## his-2 (ATP phosphoribosyltransferase) in Neurospora crassa

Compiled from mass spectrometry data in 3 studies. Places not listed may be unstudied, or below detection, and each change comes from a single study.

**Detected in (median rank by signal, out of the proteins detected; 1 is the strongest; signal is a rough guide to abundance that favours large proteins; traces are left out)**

mycelium | no. 340 of 3600 (1 study)
cultured cells | no. 360 of 3200 (2 studies, 350 to 370)
conidia | no. 570 of 3600 (1 study)